# Proteins co-purifying with an engineered HA-tagged CRAF Ras-binding domain (RBDv12) in human HCT 116 colon carcinoma cells

The Ras-binding domain (RBD) of the kinase CRAF normally contacts GTP-bound Ras at its effector site. The engineered variant RBDv12 carries mutations that raise its affinity for active Ras, so it acts as a dominant-negative blocker of Ras effector recruitment. HCT 116 colon carcinoma cells, which carry a KRAS G13D mutation, were engineered to express HA-tagged RBDv12 under doxycycline control. Anti-HA immunoprecipitates from doxycycline-induced cells were compared with those from the same line left uninduced.

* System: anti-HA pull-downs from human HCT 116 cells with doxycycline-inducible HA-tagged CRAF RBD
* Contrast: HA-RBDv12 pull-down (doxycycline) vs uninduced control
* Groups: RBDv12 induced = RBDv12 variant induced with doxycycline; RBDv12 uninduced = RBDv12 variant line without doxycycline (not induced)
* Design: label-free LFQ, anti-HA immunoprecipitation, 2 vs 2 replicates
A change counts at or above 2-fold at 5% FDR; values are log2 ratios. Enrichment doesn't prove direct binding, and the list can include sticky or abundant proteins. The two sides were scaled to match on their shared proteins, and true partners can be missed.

Of 1928 proteins tested, 1 was enriched.

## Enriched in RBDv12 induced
Ras-related protein Rap-2b (RAP2B): +7.2.

Rap2b, a small GTPase of the Ras superfamily whose switch region resembles that of Ras, is strongly enriched. This suggests the high-affinity RBD can also capture active Ras-related GTPases beyond H-, K- and NRAS. The control is the same line without induction, so the comparison isolates proteins that depend on the expressed bait.